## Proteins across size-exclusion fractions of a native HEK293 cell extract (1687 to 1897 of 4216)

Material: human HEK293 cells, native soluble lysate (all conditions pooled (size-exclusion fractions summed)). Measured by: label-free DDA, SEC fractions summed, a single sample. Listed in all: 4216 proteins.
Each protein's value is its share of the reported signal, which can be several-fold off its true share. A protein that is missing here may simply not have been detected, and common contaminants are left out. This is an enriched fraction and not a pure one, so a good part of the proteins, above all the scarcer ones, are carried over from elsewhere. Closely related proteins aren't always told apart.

| rank | symbol | protein name | amount (ppm) | usual location |
| --- | --- | --- | --- | --- |
| 1687 | STAMBP | STAM-binding protein | 52 | nucleus and membrane |
| 1688 | EHD1 | EH domain-containing protein 1 | 51 | recycling endosome membrane and early endosome membrane |
| 1689 | OGFOD1 | Prolyl 3-hydroxylase OGFOD1 | 51 | cytoplasm and nucleus |
| 1690 | ATP6V1G1 | V-type proton ATPase subunit G 1 | 51 | apical cell membrane |
| 1691 | DHTKD1 | 2-oxoadipate dehydrogenase complex component E1 | 51 | mitochondrion |
| 1692 | MPDU1 | Mannose-P-dolichol utilization defect 1 protein | 51 | membrane |
| 1693 | KPNA3 | Importin subunit alpha-4 | 51 | cytoplasm and nucleus |
| 1694 | ABRAXAS2 | BRISC complex subunit Abraxas 2 | 51 | cytoplasm and nucleus |
| 1695 | ME1 | NADP-dependent malic enzyme | 51 | cytoplasm |
| 1696 | ABCB10 | ATP-binding cassette sub-family B member 10, mitochondrial | 51 | mitochondrion |
| 1697 | NUCKS1 | Nuclear ubiquitous casein and cyclin-dependent kinase substrate 1 | 51 | nucleus and chromosome |
| 1698 | MRPS26 | Small ribosomal subunit protein mS26 | 51 | mitochondrion |
| 1699 | MRPL3 | Large ribosomal subunit protein uL3m | 51 | mitochondrion |
| 1700 | CTNNBL1 | Beta-catenin-like protein 1 | 51 | nucleus and cytoplasm |
| 1701 | ITGB6 | Integrin beta-6 | 51 | cell membrane and cell junction |
| 1702 | GET3 | ATPase GET3 | 51 | cytoplasm and endoplasmic reticulum |
| 1703 | ARPC1B | Actin-related protein 2/3 complex subunit 1B | 51 | cytoplasm and cytoskeleton |
| 1704 | TRIP11 | Thyroid receptor-interacting protein 11 | 51 | Golgi and cytoplasm |
| 1705 | CTBP2 | C-terminal-binding protein 2 | 51 | nucleus and synapse |
| 1706 | MRPL50 | Large ribosomal subunit protein mL50 | 51 | mitochondrion |
| 1707 | CYB5R1 | NADH-cytochrome b5 reductase 1 | 51 | membrane |
| 1708 | EMC8 | ER membrane protein complex subunit 8 | 51 | endoplasmic reticulum |
| 1709 | PLIN3 | Perilipin-3 | 51 | lipid droplet and endosome membrane |
| 1710 | HNRNPA2B1 | Heterogeneous nuclear ribonucleoproteins A2/B1 | 51 | nucleus and nucleoplasm |
| 1711 | SYNJ2BP | Synaptojanin-2-binding protein | 51 | mitochondrion |
| 1712 | REPS1 | RalBP1-associated Eps domain-containing protein 1 | 51 | membrane and clathrin-coated pit |
| 1713 | HDGFL2 | Hepatoma-derived growth factor-related protein 2 | 50 | nucleus and cytoplasm |
| 1714 | THUMPD3 | tRNA (guanine(6)-N(2))-methyltransferase THUMP3 | 50 | cytoplasm |
| 1715 | TOMM6 | Mitochondrial import receptor subunit TOM6 homolog | 50 | mitochondrion |
| 1716 | WDR44 | WD repeat-containing protein 44 | 50 | cytoplasm and cytosol |
| 1717 | EDC4 | Enhancer of mRNA-decapping protein 4 | 50 | cytoplasm and p-body |
| 1718 | PPP4C | Serine/threonine-protein phosphatase 4 catalytic subunit | 50 | cytoplasm and nucleus |
| 1719 | RSL1D1 | Ribosomal L1 domain-containing protein 1 | 50 | nucleus and nucleolus |
| 1720 | NPTN | Neuroplastin | 50 | cell membrane and postsynaptic density |
| 1721 | DCAF7 | DDB1- and CUL4-associated factor 7 | 50 | cytoplasm and nucleus |
| 1722 | SYPL1 | Synaptophysin-like protein 1 | 50 | cytoplasmic vesicle membrane and melanosome |
| 1723 | PPP1R2/PPP1R2B | Protein phosphatase inhibitor 2 | 50 |  |
| 1724 | CHMP4A | Charged multivesicular body protein 4a | 49 | cytoplasmic vesicle membrane and late endosome membrane |
| 1725 | EIF4G3 | Eukaryotic translation initiation factor 4 gamma 3 | 49 |  |
| 1726 | KCTD12 | BTB/POZ domain-containing protein KCTD12 | 49 | presynaptic cell membrane and postsynaptic cell membrane |
| 1727 | TBC1D4 | TBC1 domain family member 4 | 49 | cytoplasm |
| 1728 | CXXC1 | CXXC-type zinc finger protein 1 | 49 | nucleus |
| 1729 | CNOT9 | CCR4-NOT transcription complex subunit 9 | 49 | nucleus and cytoplasm |
| 1730 | MRPL23 | Large ribosomal subunit protein uL23m | 49 | mitochondrion |
| 1731 | EMC3 | ER membrane protein complex subunit 3 | 49 | endoplasmic reticulum |
| 1732 | YRDC | Threonylcarbamoyl-AMP synthase | 49 | cytoplasm and mitochondrion |
| 1733 | NOLC1 | Nucleolar and coiled-body phosphoprotein 1 | 49 | nucleus and nucleolus |
| 1734 | LZIC | Protein LZIC | 49 |  |
| 1735 | MRPS33 | Small ribosomal subunit protein mS33 | 49 | mitochondrion |
| 1736 | PIGT | GPI-anchor transamidase component PIGT | 49 | endoplasmic reticulum |
| 1737 | UFM1 | Ubiquitin-fold modifier 1 | 49 | nucleus and cytoplasm |
| 1738 | NDUFB4 | NADH dehydrogenase [ubiquinone] 1 beta subcomplex subunit 4 | 49 | mitochondrion |
| 1739 | NUCB2 | Nucleobindin-2 | 49 | Golgi and membrane |
| 1740 | LACTB2 | Endoribonuclease LACTB2 | 49 | mitochondrion |
| 1741 | RAD21 | Double-strand-break repair protein rad21 homolog | 49 | nucleus and chromosome |
| 1742 | LRBA | Lipopolysaccharide-responsive and beige-like anchor protein | 49 | cell membrane and endoplasmic reticulum |
| 1743 | SFPQ | Splicing factor, proline- and glutamine-rich | 49 | nucleus and cytoplasm |
| 1744 | GMFB | Glia maturation factor beta | 49 |  |
| 1745 | ERMP1 | Endoplasmic reticulum metallopeptidase 1 | 49 | endoplasmic reticulum |
| 1746 | NPM3 | Nucleoplasmin-3 | 48 | nucleus and nucleolus |
| 1747 | GINS3 | DNA replication complex GINS protein PSF3 | 48 | nucleus and chromosome |
| 1748 | LGMN | Legumain | 48 | lysosome |
| 1749 | ARIH1 | E3 ubiquitin-protein ligase ARIH1 | 48 | cytoplasm and nucleus |
| 1750 | MRPL46 | Large ribosomal subunit protein mL46 | 48 | mitochondrion |
| 1751 | RTN1 | Reticulon-1 | 48 | endoplasmic reticulum and Golgi |
| 1752 | ZW10 | Centromere/kinetochore protein zw10 homolog | 48 | cytoplasm and endoplasmic reticulum |
| 1753 | HPF1 | Histone PARylation factor 1 | 48 | chromosome and nucleus |
| 1754 | DTD1 | D-aminoacyl-tRNA deacylase 1 | 48 | nucleus and cytoplasm |
| 1755 | MOGS | Mannosyl-oligosaccharide glucosidase | 48 | endoplasmic reticulum |
| 1756 | NIPSNAP3A | Protein NipSnap homolog 3A | 48 | cytoplasm and cytosol |
| 1757 | LYZ | Lysozyme C | 48 | secreted |
| 1758 | DR1 | Protein Dr1 | 48 | nucleus |
| 1759 | B4GAT1 | Beta-1,4-glucuronyltransferase 1 | 48 | Golgi |
| 1760 | YTHDF2 | YTH domain-containing family protein 2 | 48 | cytoplasm and cytosol |
| 1761 | TOR1AIP2 | Torsin-1A-interacting protein 2 | 48 | endoplasmic reticulum and nucleus |
| 1762 | CLPB | Mitochondrial disaggregase | 48 | mitochondrion |
| 1763 | FAHD2A/FAHD2B | Oxaloacetate tautomerase FAHD2A, mitochondrial | 48 | mitochondrion |
| 1764 | CHMP5 | Charged multivesicular body protein 5 | 48 | cytoplasm and cytosol |
| 1765 | HP1BP3 | Heterochromatin protein 1-binding protein 3 | 47 | nucleus and chromosome |
| 1766 | RPS29 | Small ribosomal subunit protein uS14 | 47 | cytoplasm and cytosol |
| 1767 | GLRX5 | Glutaredoxin-related protein 5, mitochondrial | 47 | mitochondrion |
| 1768 | CARM1 | Histone-arginine methyltransferase CARM1 | 47 | nucleus and cytoplasm |
| 1769 | GMDS | GDP-mannose 4,6 dehydratase | 47 |  |
| 1770 | GNPNAT1 | Glucosamine 6-phosphate N-acetyltransferase | 47 | Golgi and endosome membrane |
| 1771 | DNAJB11 | DnaJ homolog subfamily B member 11 | 47 | endoplasmic reticulum |
| 1772 | EDF1 | Endothelial differentiation-related factor 1 | 47 | cytoplasm and nucleus |
| 1773 | NUDCD3 | NudC domain-containing protein 3 | 47 |  |
| 1774 | ZNF207 | BUB3-interacting and GLEBS motif-containing protein ZNF207 | 47 | nucleus and chromosome |
| 1775 | TMEM205 | Transmembrane protein 205 | 47 | membrane |
| 1776 | OXSR1 | Serine/threonine-protein kinase OSR1 | 47 | cytoplasm |
| 1777 | TTC4 | Tetratricopeptide repeat protein 4 | 47 | nucleus and nucleoplasm |
| 1778 | NFU1 | NFU1 iron-sulfur cluster scaffold homolog, mitochondrial | 47 | mitochondrion and cytoplasm |
| 1779 | OGA | Protein O-GlcNAcase | 47 | nucleus and cytoplasm |
| 1780 | NDUFB1 | NADH dehydrogenase [ubiquinone] 1 beta subcomplex subunit 1 | 47 | mitochondrion |
| 1781 | MAD2L1 | Mitotic spindle assembly checkpoint protein MAD2A | 47 | nucleus and chromosome |
| 1782 | RBBP9 | Serine hydrolase RBBP9 | 47 |  |
| 1783 | NUP54 | Nucleoporin p54 | 47 | nucleus and nuclear pore complex |
| 1784 | RPS6KA1 | Ribosomal protein S6 kinase alpha-1 | 47 | nucleus and cytoplasm |
| 1785 | IGBP1 | Immunoglobulin-binding protein 1 | 47 | cytoplasm |
| 1786 | IFT25 | Intraflagellar transport protein 25 homolog | 47 | cell projection and cilium |
| 1787 | EPN1 | Epsin-1 | 46 | cytoplasm and cell membrane |
| 1788 | CASP3 | Caspase-3 | 46 | cytoplasm |
| 1789 | PPP1CC | Serine/threonine-protein phosphatase PP1-gamma catalytic subunit | 46 | cytoplasm and nucleus |
| 1790 | SMARCA4 | SWI/SNF-related matrix-associated actin-dependent regulator of chromatin subfamily A member 4 | 46 | nucleus |
| 1791 | NUDT4 | Diphosphoinositol polyphosphate phosphohydrolase 2 | 46 | cytoplasm |
| 1792 | CUTC | Copper homeostasis protein cutC homolog | 46 | cytoplasm and nucleus |
| 1793 | DNASE2 | Deoxyribonuclease-2-alpha | 46 | lysosome |
| 1794 | CORO1C | Coronin-1C | 46 | cell membrane and cell projection |
| 1795 | PODXL | Podocalyxin | 46 | apical cell membrane and cell projection |
| 1796 | PM20D2 | Xaa-Arg dipeptidase | 46 |  |
| 1797 | MRPL1 | Large ribosomal subunit protein uL1m | 46 | mitochondrion |
| 1798 | IGF2BP3 | Insulin-like growth factor 2 mRNA-binding protein 3 | 46 | nucleus and cytoplasm |
| 1799 | ALCAM | CD166 antigen | 46 | cell membrane and cell projection |
| 1800 | ETFDH | Electron transfer flavoprotein-ubiquinone oxidoreductase, mitochondrial | 46 | mitochondrion |
| 1801 | DDX5 | Probable ATP-dependent RNA helicase DDX5 | 46 | nucleus and nucleolus |
| 1802 | ISOC2 | Isochorismatase domain-containing protein 2 | 46 | cytoplasm and nucleus |
| 1803 | TMEM97 | Sigma intracellular receptor 2 | 46 | rough endoplasmic reticulum membrane and nucleus |
| 1804 | NEK9 | Serine/threonine-protein kinase Nek9 | 46 | cytoplasm and nucleus |
| 1805 | ERGIC1 | Endoplasmic reticulum-Golgi intermediate compartment protein 1 | 46 | endoplasmic reticulum and Golgi |
| 1806 | UBE2Z | Ubiquitin-conjugating enzyme E2 Z | 46 | cytoplasm and nucleus |
| 1807 | HDAC2 | Histone deacetylase 2 | 46 | nucleus and cytoplasm |
| 1808 | POLA2 | DNA polymerase alpha subunit B | 46 | nucleus |
| 1809 | COQ8A | Atypical kinase COQ8A, mitochondrial | 46 | mitochondrion |
| 1810 | DBNL | Drebrin-like protein | 46 | cytoplasm and cytoskeleton |
| 1811 | AP2A2 | AP-2 complex subunit alpha-2 | 46 | cell membrane and membrane |
| 1812 | DUSP3 | Dual specificity protein phosphatase 3 | 45 | nucleus and cytoplasm |
| 1813 | ARHGAP17 | Rho GTPase-activating protein 17 | 45 | membrane and cytoplasm |
| 1814 | GOLGA3 | Golgin subfamily A member 3 | 45 | cytoplasm and Golgi |
| 1815 | SRSF11 | Serine/arginine-rich splicing factor 11 | 45 | nucleus |
| 1816 | ZC3HAV1 | Zinc finger CCCH-type antiviral protein 1 | 45 | cytoplasm and nucleus |
| 1817 | DST | Dystonin | 45 | cytoplasm and cytoskeleton |
| 1818 | MRPL41 | Large ribosomal subunit protein mL41 | 45 | mitochondrion |
| 1819 | RIDA | 2-iminobutanoate/2-iminopropanoate deaminase | 45 | cytoplasm and nucleus |
| 1820 | HAGH | Hydroxyacylglutathione hydrolase, mitochondrial | 45 | mitochondrion and cytoplasm |
| 1821 | TXNDC9 | Thioredoxin domain-containing protein 9 | 45 | cytoplasm and nucleus |
| 1822 | PRCP | Lysosomal Pro-X carboxypeptidase | 45 | lysosome |
| 1823 | BAX | Apoptosis regulator BAX | 45 | mitochondrion and cytoplasm |
| 1824 | UBA5 | Ubiquitin-like modifier-activating enzyme 5 | 45 | cytoplasm and nucleus |
| 1825 | BPNT2 | Golgi-resident adenosine 3',5'-bisphosphate 3'-phosphatase | 45 | Golgi |
| 1826 | HEBP1 | Heme-binding protein 1 | 45 | cytoplasm |
| 1827 | CAB39 | Calcium-binding protein 39 | 45 | cytoplasm |
| 1828 | NDUFA12 | NADH dehydrogenase [ubiquinone] 1 alpha subcomplex subunit 12 | 45 | mitochondrion |
| 1829 | COPS7B | COP9 signalosome complex subunit 7b | 45 | cytoplasm and nucleus |
| 1830 | MRPL11 | Large ribosomal subunit protein uL11m | 45 | mitochondrion |
| 1831 | HIP1R | Huntingtin-interacting protein 1-related protein | 44 | cytoplasm and perinuclear region |
| 1832 | UGDH | UDP-glucose 6-dehydrogenase | 44 |  |
| 1833 | SCD | Stearoyl-CoA desaturase | 44 | endoplasmic reticulum |
| 1834 | PYGB | Glycogen phosphorylase, brain form | 44 |  |
| 1835 | ARIH2 | E3 ubiquitin-protein ligase ARIH2 | 44 | nucleus and cytoplasm |
| 1836 | NDUFB3 | NADH dehydrogenase [ubiquinone] 1 beta subcomplex subunit 3 | 44 | mitochondrion |
| 1837 | MRPL47 | Large ribosomal subunit protein uL29m | 44 | mitochondrion |
| 1838 | ARF4 | ADP-ribosylation factor 4 | 44 | Golgi and membrane |
| 1839 | LSS | Lanosterol synthase | 44 | endoplasmic reticulum |
| 1840 | RBM25 | RNA-binding protein 25 | 44 | nucleus and cytoplasm |
| 1841 | BMS1 | Ribosome biogenesis protein BMS1 homolog | 44 | nucleus and nucleolus |
| 1842 | OSBPL8 | Oxysterol-binding protein-related protein 8 | 44 | endoplasmic reticulum and nucleus |
| 1843 | MMAB | Corrinoid adenosyltransferase MMAB | 44 | mitochondrion |
| 1844 | BRCC3 | Lys-63-specific deubiquitinase BRCC36 | 44 | nucleus and cytoplasm |
| 1845 | POLD2 | DNA polymerase delta subunit 2 | 44 | nucleus |
| 1846 | STIM1 | Stromal interaction molecule 1 | 44 | cell membrane and endoplasmic reticulum |
| 1847 | TMT1A | Thiol S-methyltransferase TMT1A | 44 | lipid droplet and endoplasmic reticulum |
| 1848 | RRP12 | RRP12-like protein | 44 | nucleus and nucleolus |
| 1849 | RNASET2 | Ribonuclease T2 | 43 | secreted and lysosome |
| 1850 | SORT1 | Sortilin | 43 | Golgi and endosome membrane |
| 1851 | HTRA2 | Serine protease HTRA2, mitochondrial | 43 | mitochondrion and endoplasmic reticulum |
| 1852 | NDUFA10 | NADH dehydrogenase [ubiquinone] 1 alpha subcomplex subunit 10, mitochondrial | 43 | mitochondrion |
| 1853 | FADS2 | Acyl-CoA 6-desaturase | 43 | endoplasmic reticulum |
| 1854 | SPCS1 | Signal peptidase complex subunit 1 | 43 | endoplasmic reticulum |
| 1855 | EBNA1BP2 | Probable rRNA-processing protein EBP2 | 43 | nucleus and nucleolus |
| 1856 | NUF2 | Kinetochore protein Nuf2 | 43 | nucleus and chromosome |
| 1857 | DYNLL1 | Dynein light chain 1, cytoplasmic | 43 | cytoplasm and cytoskeleton |
| 1858 | PPME1 | Protein phosphatase methylesterase 1 | 43 |  |
| 1859 | MGME1 | Mitochondrial genome maintenance exonuclease 1 | 43 | mitochondrion |
| 1860 | MRPL17 | Large ribosomal subunit protein bL17m | 43 | mitochondrion |
| 1861 | PRKACA | cAMP-dependent protein kinase catalytic subunit alpha | 43 | cytoplasm and cell membrane |
| 1862 | FANCD2 | Fanconi anemia group D2 protein | 42 | nucleus |
| 1863 | GPD1L | Glycerol-3-phosphate dehydrogenase 1-like protein | 42 | cytoplasm |
| 1864 | CDK6 | Cyclin-dependent kinase 6 | 42 | cytoplasm and nucleus |
| 1865 | PKN2 | Serine/threonine-protein kinase N2 | 42 | cytoplasm and nucleus |
| 1866 | SIN3A | Paired amphipathic helix protein Sin3a | 42 | nucleus and nucleolus |
| 1867 | PEG10 | Retrotransposon-derived protein PEG10 | 42 | extracellular vesicle membrane and cytoplasm |
| 1868 | CCDC43 | Coiled-coil domain-containing protein 43 | 42 |  |
| 1869 | DDX39A | ATP-dependent RNA helicase DDX39A | 42 | nucleus and cytoplasm |
| 1870 | GINS4 | DNA replication complex GINS protein SLD5 | 42 | nucleus and chromosome |
| 1871 | PPP1CB | Serine/threonine-protein phosphatase PP1-beta catalytic subunit | 42 | cytoplasm and nucleus |
| 1872 | MRPS6 | Small ribosomal subunit protein bS6m | 42 | mitochondrion |
| 1873 | CCDC51 | Mitochondrial potassium channel | 42 | mitochondrion |
| 1874 | DOHH | Deoxyhypusine hydroxylase | 42 |  |
| 1875 | WDR26 | WD repeat-containing protein 26 | 42 | cytoplasm and nucleus |
| 1876 | CDH2 | Cadherin-2 | 42 | cell membrane and sarcolemma |
| 1877 | NAA20 | N-alpha-acetyltransferase 20 | 42 | cytoplasm and nucleus |
| 1878 | PPP1R7 | Protein phosphatase 1 regulatory subunit 7 | 42 | nucleus |
| 1879 | ARID1A | AT-rich interactive domain-containing protein 1A | 42 | nucleus |
| 1880 | ADPGK | ADP-dependent glucokinase | 42 | secreted |
| 1881 | PLOD2 | Procollagen-lysine,2-oxoglutarate 5-dioxygenase 2 | 42 | rough endoplasmic reticulum membrane |
| 1882 | MAGED2 | Melanoma-associated antigen D2 | 42 |  |
| 1883 | PLS1 | Plastin-1 | 42 | cytoplasm and cell projection |
| 1884 | EXOSC10 | Exosome complex component 10 | 42 | cytoplasm and nucleus |
| 1885 | NUCB1 | Nucleobindin-1 | 42 | Golgi and cytoplasm |
| 1886 | GEMIN4 | Gem-associated protein 4 | 42 | cytoplasm and nucleus |
| 1887 | RAB5A | Ras-related protein Rab-5A | 41 | cell membrane and early endosome membrane |
| 1888 | GOLGA5 | Golgin subfamily A member 5 | 41 | Golgi |
| 1889 | CRMP1 | Dihydropyrimidinase-related protein 1 | 41 | cytoplasm and cytoskeleton |
| 1890 | COA6 | Cytochrome c oxidase assembly factor 6 homolog | 41 | mitochondrion |
| 1891 | CHP1 | Calcineurin B homologous protein 1 | 41 | nucleus and cytoplasm |
| 1892 | LANCL1 | Glutathione S-transferase LANCL1 | 41 | cytoplasm and cell membrane |
| 1893 | PMM2 | Phosphomannomutase 2 | 41 | cytoplasm |
| 1894 | ARMC6 | Armadillo repeat-containing protein 6 | 41 |  |
| 1895 | NUP43 | Nucleoporin Nup43 | 41 | chromosome and centromere |
| 1896 | PBDC1 | Protein PBDC1 | 41 |  |
| 1897 | PSIP1 | PC4 and SFRS1-interacting protein | 41 | nucleus |